Title: Prodh (Proline dehydrogenase 1, mitochondrial), Mus musculus

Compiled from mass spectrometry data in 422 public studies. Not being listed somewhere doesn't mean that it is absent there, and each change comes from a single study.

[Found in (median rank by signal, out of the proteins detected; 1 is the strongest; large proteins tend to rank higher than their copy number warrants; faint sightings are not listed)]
  kidney tubules  no. 310 of 6100 (2 studies, 270 to 350)
  hepatocytes  no. 410 of 3900 (5 studies, 340 to 1700)
  kidney  no. 470 of 4600 (29 studies, middle half 380 to 700)
  subcutaneous adipose tissue  no. 680 of 8700 (1 study)
  liver  no. 520 of 4500 (91 studies, middle half 390 to 710)
  kidney (Mus musculus with Mouse kidney parvovirus)  no. 380 of 2100 (1 study)
  kidney cortex  no. 350 of 1700 (1 study)
  visceral adipose tissue  no. 1100 of 8700 (1 study)
  late 2-cell embryo  no. 850 of 5200 (2 studies, 430 to 1300)
  cardiomyocytes  no. 930 of 5800 (2 studies, 900 to 960)
  primary hepatocytes  no. 950 of 4900 (2 studies, 650 to 1300)
  late 1-cell embryo  no. 1000 of 5200 (2 studies, 450 to 1600)
  ileum  no. 1100 of 6100 (1 study)
  MII oocytes  no. 1100 of 5200 (2 studies, 480 to 1700)
  forebrain  no. 1400 of 7600 (1 study)
  colon epithelium (Mus musculus with Citrobacter rodentium)  no. 1300 of 6300 (1 study)
  mixed forebrain culture  no. 940 of 3300 (1 study)
  blood myeloid cells  no. 1300 of 6000 (1 study)
  brown adipose tissue  no. 1100 of 4500 (10 studies, middle half 740 to 1500)
  small intestine epithelium  no. 1100 of 4200 (2 studies, 900 to 1400)
  heart infarct border zone  no. 960 of 2900 (1 study)
  thalamus  no. 1700 of 8800 (1 study)
  heart left ventricle  no. 1300 of 4600 (4 studies, 700 to 2300)
  brain endothelial cells  no. 1200 of 4300 (5 studies, 840 to 1800)
  B16 cells  no. 1400 of 5600 (1 study)
  dentate gyrus  no. 1400 of 4700 (1 study)
  suprachiasmatic nucleus  no. 790 of 1500 (1 study)
  adipose tissue  no. 1700 of 6500 (1 study)
  sperm  no. 1400 of 4200 (3 studies, 800 to 2500)
  cancer-associated fibroblasts  no. 1600 of 5500 (1 study)
  cortex  no. 1700 of 5400 (2 studies, 1200 to 2100)
  blood progenitor cells  no. 2100 of 8300 (1 study)
  LLC cells  no. 1700 of 5500 (1 study)
  left atrium  no. 1700 of 5300 (2 studies)
  cerebellum  no. 1800 of 5700 (8 studies, middle half 1700 to 2400)
  left ventricle  no. 1700 of 4800 (5 studies, 980 to 1900)
  jejunum  no. 2000 of 6700 (2 studies, 1500 to 2400)
  mIMCD-3 cells  no. 1700 of 5100 (2 studies, 1500 to 1900)
  mini-oocytes  no. 1900 of 6000 (1 study)
  right atrium  no. 1800 of 5500 (2 studies, 1800 to 1900)
  circle of Willis  no. 1600 of 4000 (1 study)
  cerebral cortex  no. 2000 of 6300 (11 studies, middle half 1900 to 2500)
  proximal colon  no. 1900 of 5900 (1 study)
  right ventricle  no. 1800 of 4900 (3 studies, 1400 to 1900)
  Ba/F3 cells  no. 1800 of 4900 (3 studies, 1300 to 1800)
  oocytes  no. 1500 of 3600 (4 studies, 990 to 2100)
  glomerulus  no. 1700 of 4200 (5 studies, 460 to 3700)
  retina  no. 2100 of 6100 (5 studies, 1300 to 3200)
  brain  no. 2000 of 5800 (32 studies, middle half 1600 to 2600)
  heart  no. 1700 of 4300 (24 studies, middle half 1500 to 2100)
  cortical GFP-negative cells  no. 1700 of 3900 (2 studies, 1600 to 1800)
  IMG microglial cells  no. 2500 of 8300 (1 study)
  kidney glomerulus  no. 2600 of 8800 (1 study)
  gastric epithelial cells  no. 1800 of 4400 (1 study)
  fetal liver HSPCs  no. 1700 of 3800 (1 study)
  colon epithelial cells  no. 2300 of 6800 (3 studies, 1900 to 2700)
  intestinal crypts  no. 1700 of 3800 (2 studies, 1400 to 2000)
  corpus callosum  no. 2000 of 5100 (2 studies, 1800 to 2300)
  prefrontal cortex  no. 2100 of 5600 (4 studies, 1800 to 2900)
  epididymal white adipose tissue  no. 2100 of 5500 (4 studies, 1700 to 2900)
  glomeruli  no. 2900 of 9700 (1 study)
  oocytes and preimplantation embryos  no. 1500 of 2600 (1 study)
  subcutaneous white adipose tissue  no. 2300 of 6100 (3 studies, 1500 to 2800)
  lung adenocarcinoma cells  no. 2200 of 5500 (1 study)
  intestinal epithelial cells  no. 2500 of 7300 (1 study)
  hippocampus  no. 2100 of 4900 (30 studies, middle half 1600 to 2500)
  B16-F10 cells  no. 2600 of 7400 (1 study)
  pancreas  no. 2600 of 7400 (2 studies)
  liver sinusoidal endothelial cells  no. 2400 of 6500 (1 study)
  MH22a cells  no. 2500 of 6300 (1 study)
  hypothalamus  no. 2600 of 6300 (5 studies, 2000 to 4100)
  nucleus accumbens  no. 2400 of 5400 (1 study)
  astrocytes  no. 2700 of 6800 (2 studies, 460 to 5000)
  1-cell embryo  no. 1700 of 2500 (1 study)
  lung neutrophils  no. 2200 of 4200 (1 study)
  blastocyst  no. 2300 of 4400 (3 studies, 670 to 2600)
  aorta  no. 2400 of 4800 (1 study)
  hematopoietic progenitor cells  no. 2800 of 6600 (1 study)
  Hoxb8-FL cells  no. 1800 of 2600 (1 study)
  cortical cultures  no. 2300 of 4200 (1 study)
  gonadal adipose tissue  no. 2800 of 6400 (1 study)
  kidney medullary cells  no. 2300 of 4200 (1 study)
  cortical cultures (Mus musculus with Human alphaherpesvirus 1)  no. 2300 of 4100 (1 study)
  frontal cortex  no. 2600 of 5400 (2 studies, 1800 to 3500)
  distal colon  no. 2800 of 6000 (1 study)
  neural retina  no. 2800 of 6200 (2 studies, 2200 to 3500)
  gastrocnemius muscle  no. 2300 of 4000 (2 studies, 1500 to 3000)
  full-grown oocytes  no. 2300 of 3800 (2 studies, 1600 to 3000)
  striatum  no. 3000 of 6500 (5 studies, 1800 to 3500)
  reprogrammed hepatocytes  no. 2300 of 3800 (1 study)
  sciatic nerve  no. 3100 of 7000 (3 studies, 2800 to 4000)
  small intestine  no. 2900 of 6000 (2 studies)
  LM3 cells  no. 2900 of 5800 (1 study)
  dorsal root ganglion  no. 3400 of 7900 (3 studies, 3100 to 4300)
  preCFU-E bone marrow progenitors  no. 2500 of 4400 (1 study)
  preMegE bone marrow progenitors  no. 2500 of 4200 (1 study)
  alveolar type 2 cells  no. 2400 of 3700 (1 study)
  ventral tegmental area  no. 2200 of 3200 (1 study)
  diaphragm  no. 3100 of 6100 (1 study)
  intestinal organoids  no. 2900 of 5300 (2 studies, 2700 to 3200)
  mesangial cells  no. 2400 of 3500 (1 study)
  bone marrow neutrophils  no. 2500 of 3800 (2 studies, 2400 to 2600)
  colon  no. 3800 of 8800 (3 studies, 1800 to 5100)
  AML cells  no. 3100 of 5600 (1 study)
  liver-recruited macrophages  no. 2800 of 4600 (1 study)
  intestine  no. 3700 of 7800 (2 studies, 3400 to 4000)
  skeletal muscle  no. 3300 of 6200 (2 studies, 1800 to 4800)
  hippocampal CA pyramidal cell layer  no. 2600 of 3800 (1 study)
  Paneth cells  no. 2800 of 4600 (1 study)
  paw skin  no. 3500 of 6900 (2 studies, 2900 to 4100)
  cecum  no. 2800 of 4200 (1 study)
  small cell lung cancer cells  no. 3300 of 5700 (1 study)
  embryonic stem cells  no. 3300 of 5700 (12 studies, middle half 2700 to 3600)
  ML-1 cells  no. 3700 of 7000 (1 study)
  olfactory bulb  no. 3200 of 5200 (2 studies, 2400 to 4000)
  Paneth cells (Mus musculus with Salmonella enterica)  no. 3100 of 4600 (1 study)
  bone marrow inflammatory monocytes  no. 3700 of 6700 (1 study)
  stomach  no. 4000 of 7700 (3 studies, 3800 to 4900)
  soleus muscle  no. 3300 of 5000 (3 studies, 3200 to 3500)
  microglia  no. 3800 of 6700 (6 studies, 1700 to 4700)
  ovary  no. 4200 of 7900 (1 study)
  gastruloids  no. 3300 of 5000 (1 study)
  bone marrow  no. 4100 of 7600 (2 studies, 4100 to 4200)
  lung tumor  no. 3600 of 5500 (1 study)
  thoracic aorta  no. 4300 of 7900 (1 study)
  hippocampal neurons  no. 4200 of 7300 (2 studies, 3800 to 4600)
  lung  no. 4000 of 6600 (11 studies, middle half 3200 to 4200)
  large intestine  no. 4200 of 7300 (1 study)
  NSC-34 cells  no. 4000 of 6300 (1 study)
  head  no. 3900 of 5800 (1 study)
  splenic red pulp macrophages  no. 4100 of 6400 (1 study)
  anterior presomitic mesoderm  no. 4500 of 7500 (1 study)
  peritoneal macrophages  no. 4400 of 6800 (1 study)
  spinal cord macrophages  no. 5000 of 8400 (1 study)
  hippocampal graft (Homo sapiens with Mus musculus)  no. 5000 of 7600 (1 study)
  gonadal white adipocytes  no. 5100 of 7600 (1 study)
  posterior presomitic mesoderm  no. 5000 of 7400 (1 study)

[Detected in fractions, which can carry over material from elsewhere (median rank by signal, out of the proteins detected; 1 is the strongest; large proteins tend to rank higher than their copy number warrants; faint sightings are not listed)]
  primary hepatocytes, insoluble fraction  no. 99 of 2200 (1 study)
  liver, nuclear extract  no. 190 of 6500 (1 study)
  kidney, integral membranes  no. 120 of 1700 (1 study)
  kidney, extracted fraction  no. 140 of 2300 (1 study)
  kidney, nuclear extract  no. 330 of 7200 (1 study)
  kidney, mitochondria  no. 160 of 1600 (1 study)
  liver, mitochondria  no. 180 of 2000 (7 studies, 120 to 550)
  liver, cytoplasm  no. 360 of 6600 (1 study)
  kidney tubular epithelial cells, mitochondria  no. 180 of 1400 (1 study)
  heart, membranes  no. 420 of 4900 (1 study)
  brown adipose tissue, mitochondria  no. 330 of 1300 (4 studies, 280 to 380)
  heart, mitochondria  no. 540 of 3000 (1 study)
  brain, mitochondria  no. 540 of 2500 (2 studies, 490 to 590)
  liver, membranes  no. 660 of 3500 (1 study)
  brain, membranes  no. 760 of 4300 (2 studies, 670 to 860)
  cerebral cortex, synaptoneurosomes  no. 1300 of 8600 (1 study)
  prefrontal cortex, synaptic membranes  no. 860 of 3100 (1 study)
  striatum, synaptic membranes  no. 880 of 3000 (1 study)
  hippocampus, synaptosomes  no. 1300 of 5300 (2 studies, 600 to 2000)
  brain, synaptoneurosomes  no. 1200 of 4300 (1 study)
  bone marrow, membranes  no. 1700 of 8500 (1 study)
  retina, membranes  no. 1200 of 4200 (1 study)
  cerebral cortex, synaptosomes  no. 1800 of 6400 (2 studies, 1200 to 2400)
  lung, nuclear extract  no. 2100 of 7400 (1 study)
  brain microvessels, microvascular fragments  no. 2500 of 9100 (1 study)

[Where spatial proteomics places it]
  mitochondrion  liver, E14TG2a cells

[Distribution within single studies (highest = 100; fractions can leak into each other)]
  liver mitochondria 100, kidney mitochondria 69, heart mitochondria 5, brown adipose tissue mitochondria 4
  liver 100, kidney 83, brain 36
  kidney 100, lung 5, thymus 1
  liver 100, kidney 71, brain 27
  kidney 100, liver 70, brain 26, subcutaneous white adipose tissue 22, down to spleen 8
  dorsal spinal cord 100, sciatic nerve 56, paw skin 49, dorsal root ganglion 46
  fractions of 4T1 cells: blebbisomes 100, motile vesicles 68, 2800 g pellet 24, large extracellular vesicles 9

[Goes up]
  TLR9 ligand added vs none, in wild-type B cells stimulated with anti-IgM and anti-CD40 [splenic CD23+ B cells from mice, purified and stimulated in vitro]: 2.1-fold (n=4)
  TLR9 ligand added vs none, in Rock1 knockout B cells stimulated with anti-IgM and anti-CD40 [splenic CD23+ B cells from mice, purified and stimulated in vitro]: 2.2-fold (n=4)
  4 weeks vs 1 week of age [brain of C57BL/6J mice]: 3.3-fold (n=9)
  CD3/CD28 activation for 24 h vs non-stimulated, empty vector [primary CD4+ T cells from mice transduced with an empty vector]: 1.8-fold (n=4)
  CD3/CD28 activation for 48 h vs non-stimulated, empty vector [primary CD4+ T cells from mice transduced with an empty vector]: 2.2-fold (n=4)
  CD3/CD28 stimulation for 48 h vs not stimulated, Foxk1 knockout [CD8+ T cells from wild-type mice]: quantified only in KO 48 h (n=4)
  day 3 vs day 0 of reprogramming, CYLD-deficient [mouse embryonic fibroblasts and early iPSC colonies during reprogramming with Yamanaka factors]: 8.8-fold (n=3)
  72 h of epiblast-like cell induction vs untreated [mouse embryonic stem cells (E14TG2a) differentiated towards epiblast-like cells]: 1.7-fold (n=4)
  2iL to serum/LIF for 7 days vs 2iL [mouse E14Tg2a embryonic stem cells]: 1.6-fold (n=3)
  CHIR99021 only (PD0325901 withdrawn) for 3 days vs 2iL [mouse E14Tg2a embryonic stem cells]: 2.2-fold (n=3)
  type 2 diabetes (DMSO vehicle) vs healthy control [hippocampus of adult mice]: 1.7-fold (n=4)
  wild-type Citrobacter rodentium infection vs uninfected [intestinal epithelial cells isolated from the colon of mice]: 1.5-fold (n=2)
  4 weeks vs 1 week of age [kidney of C57BL/6J mice]: 11-fold (n=10)
  NPLC0393 vs no NPLC0393, both with CCl4 [liver of male C57BL/6 mice]: 1.8-fold (n=3)
  IMT vs vehicle, both on a chow diet [liver tissue of adult male C57BL/6N mice on a chow diet]: 1.6-fold (n=3)
  IMT vs vehicle, both on a high-fat diet [ultrapure mitochondria isolated from liver of adult male C57BL/6N mice on a high-fat diet]: 1.6-fold (n=3)
  4 weeks vs 1 week of age [liver of C57BL/6J mice]: 83-fold (n=10)
  p62 T352A knock-in vs p62 wild type, both with hepatocyte Atg7 knockout [cytoplasmic fraction of livers from 3-month-old C57BL/6 mice]: 2.7-fold
  long-acting glucagon analogue vs vehicle, chow diet [liver of mice]: 1.8-fold (n=4)
  4F mini-oocytes (day 21) vs in vivo fully grown oocytes [oocyte-like cells (mini-oocytes) induced in culture from mouse embryonic stem cells vs fully grown oocytes collected from ovaries of mice]: 3.6-fold (n=3)
  8F mini-oocytes (day 21) vs in vivo fully grown oocytes [oocyte-like cells (mini-oocytes) induced in culture from mouse embryonic stem cells vs fully grown oocytes collected from ovaries of mice]: 2.8-fold (n=3)
  24 h 2D culture of primary hepatocytes vs whole liver [primary hepatocytes isolated from liver of adult male C57BL/6NTac mice and 2D-cultured vs liver of adult male C57BL/6NTac mice]: 2.8-fold (n=8)
  glutamatergic neuron-specific Fbxo7 knockout vs wild type [synaptic membrane fraction from striatum of mice]: 2.1-fold (n=3)

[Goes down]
  Myc knockout vs control [splenic follicular B cells from mice, sorted and activated in culture with anti-IgM and IL-4 for 24 h]: 2.5-fold (n=3)
  blastocyst vs full-grown oocyte [blastocysts from C57BL/6J female x PWK/PhJ male mice, cultured in vitro from 8-cell embryos vs full-grown oocytes of C57BL/6J female mice]: 1.7-fold (n=2)
  Compound 27 Elovl1 inhibitor (7 days) vs vehicle [membrane fraction of bone marrow cells from INR leukemic mice co-cultured with bone marrow endothelial cells]: 1.9-fold (n=3)
  aged vs postnatal day 25 [brain of mice]: 2.3-fold (n=3)
  germline Ucp1 knockout vs wild type [brown adipose tissue of adult mice]: 1.5-fold (n=8)
  high-fat diet vs normal chow diet [interscapular brown adipose tissue of mice]: 2.8-fold (n=4)
  diet-induced obesity (high-fat diet) vs normal chow control [brown adipose tissue of adult male C57BL/6J mice]: 1.6-fold (n=6)
  Emc3 knockout vs floxed control [brown adipose tissue of mice]: 1.9-fold (n=3)
  FOXK1 overexpression vs empty vector, both activated with CD3/CD28 for 48 h [primary CD4+ T cells from mice transduced with a Foxk1 vector vs primary CD4+ T cells from mice transduced with an empty vector]: 1.8-fold (n=4)
  C. rodentium-attached vs non-attached cells, wild-type infection at 6 dpi [EpCAM+ colonic epithelial cells sorted from distal colon of C57BL/6 mice]: 1.4-fold (n=3)
  Beng50 vs untreated, wild-type cells [cultured mouse cells with wild-type ZNG1]: 2-fold (n=4)
  8 weeks high-fat diet vs 8 weeks regular chow [epididymal visceral white adipose tissue of mice]: quantified only in chow 8 wk (n=5)
  4 weeks high-fat diet then 4 weeks chow vs 8 weeks regular chow [epididymal visceral white adipose tissue of mice]: quantified only in chow 8 wk (n=5)
  Bud23 knockout (Mck-Cre) vs Cre-negative littermate control [hearts of 26-day-old Bud23 fl/fl mice]: 4-fold (n=3)
  heterozygous Chchd10 mutant knock-in vs wild type [heart tissue of mice]: 1.7-fold (n=4)
  AAV wild-type Rbm20 vs PBS, in wild-type mice [hearts of mice]: 1.3-fold (n=4)
  Rbm20-R636Q homozygous (DCM) vs wild type, both given PBS [hearts of mice]: 1.8-fold (n=4)
  Alpk3 W1538X mutant (control AAV9) vs wild type [hearts of adult C57BL/6J mice]: 1.5-fold (n=5)
  Rbm20 P635L knock-in vs wild type [NP-40 soluble fraction of left ventricles of 14-17 week old mice]: 1.8-fold (n=6)
  Rbm20 R636Q knock-in vs wild type [NP-40 soluble fraction of left ventricles of 14-17 week old mice]: 1.9-fold (n=6)
  Rbm20 knockout vs wild type [NP-40 soluble fraction of left ventricles of 14-17 week old mice]: 1.5-fold (n=4)
  high-fat diet-induced obesity vs chow-fed control [inguinal white adipose tissue of adult male C57BL/6J mice]: 2.5-fold (n=5)
  unilateral ureteral obstruction vs sham operation [kidney of adult mice]: 73-fold (n=5)
  liver-specific Uox knockout vs control [kidney of mice with hepatocyte-specific Uox deletion and control mice]: 1.9-fold (n=6)
  DEN-induced tumor vs saline-treated liver [mitochondria isolated from liver of adult C3H/HeJ mice]: 7.9-fold (n=8)
  DEN-induced tumor vs nontumor tissue of DEN-treated mice [mitochondria isolated from liver of adult C3H/HeJ mice]: 8.9-fold (n=9)
  Apc/Smad4 intestinal cancer cachexia vs wild-type littermates, females [liver of C57BL/6N-background mice]: 1.3-fold (n=2)
  Apc/Smad4 intestinal cancer cachexia vs wild-type littermates, males [liver of C57BL/6N-background mice]: 1.4-fold (n=2)
  CCl4 vs olive oil control [liver of male C57BL/6 mice]: 2.3-fold (n=3)
  NRF1 knockout vs control [liver of adult C57BL/6 mice]: 2-fold (n=12)
  high-fat diet alternating with ketogenic diet vs high-fat diet alone [liver of adult male C57BL/6J mice]: 1.7-fold (n=2)
  hepatocyte Tsc1 knockout with RagA GTP vs wild type [livers of adult female mice after 24 h fasting]: 1.3-fold (n=4)
  hepatocyte-specific Atg7 knockout vs control [cytoplasmic fraction of livers from 3-month-old C57BL/6 mice]: 2.4-fold
  hormone pellet (8 weeks) vs untreated [prostate tissue of mice]: 3.2-fold (n=7)
  Pkp2 conditional knockout vs control [right ventricle of mice]: 1.5-fold (n=5)
  high-fat diet, L-NAME and chronic hypoxia vs standard chow diet [right ventricle of adult mice]: 1.5-fold (n=4)
  zygotene vs leptotene spermatocytes [sorted male germ cells from mouse testis]: 1.8-fold (n=3)
  early pachytene vs zygotene spermatocytes [sorted male germ cells from mouse testis]: 1.5-fold (n=3)
  high-fat diet vs control diet [subcutaneous white adipose tissue of adult male C57BL/6 mice]: 2.4-fold (n=6)
  high-fat diet vs control diet [visceral white adipose tissue of adult male C57BL/6 mice]: 3.2-fold (n=6)

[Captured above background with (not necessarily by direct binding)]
  probe 3aa-labelled enrichment vs no-probe control [streptavidin enrichments from pieces of mouse liver incubated with clickable probes]: 2.5-fold (n=6)
  Anxa1-Cre APEX2 pull-down vs Cre-negative control, Lrrk2 G2019S vehicle [streptavidin pull-downs of APEX2-biotinylated proteins from the striatum of adult mice with Anxa1-Cre-targeted dopamine axons]: 290-fold (n=3)
  Anxa1-Cre APEX2 pull-down vs Cre-negative control, Lrrk2 G2019S vehicle [streptavidin pull-downs of APEX2-biotinylated proteins from the substantia nigra pars compacta of adult mice with Anxa1-Cre-targeted dopamine neurons]: 50-fold (n=3)

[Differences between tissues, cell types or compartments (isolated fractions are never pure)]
  MoVes vs large EVs [extracellular vesicles from mouse 4T1 breast cancer cells]: 6.6-fold higher (n=3)
  isolated brain endothelial cells vs full brain tissue [Mus musculus]: 1.9-fold higher (n=4)
  cerebellum vs hippocampus, males [Mus musculus synaptic membranes]: 2.8-fold lower (n=4)
  GFP-positive interneurons vs GFP-negative cells, both from sham mice [Mus musculus]: quantified only in Sham GFP- (n=6)
  GFP-positive interneurons vs GFP-negative cells, both sham [Mus musculus]: 2.7-fold lower (n=6)
  distal vs proximal colon epithelium [Mus musculus]: 1.7-fold lower (n=4)
  dorsal spinal cord vs dorsal root ganglia [Mus musculus]: 2.2-fold higher (n=6)
  kidney vs brain [Mus musculus]: 2.3-fold higher (n=2)
  kidney vs brain [Mus musculus]: 2.6-fold higher (n=2)
  kidney vs liver, ZT4 [Mus musculus nuclear extract]: 2-fold lower (n=3)
  liver vs heart [Mus musculus mitochondria]: 18-fold higher (n=5)
  lobule layer 8 vs lobule layer 1 [hepatocytes sorted by CD73 and E-cadherin from mouse liver]: 4.1-fold lower (n=5)
  liver vs brain [Mus musculus]: 2.8-fold higher (n=2)
  liver vs brain [Mus musculus]: 3.7-fold higher (n=2)
  lung vs kidney [Mus musculus]: 26-fold lower (n=3)
  lung vs liver, ZT7 [Mus musculus nuclear extract]: 7.2-fold lower (n=3)
  lung vs liver, ZT10 [Mus musculus nuclear extract]: 25-fold lower (n=3)
  right atrium vs right ventricle [heart tissue of mice]: 1.5-fold lower (n=3)
  epithelial cell-enriched fraction vs whole jejunum tissue [Mus musculus]: 1.7-fold higher (n=9)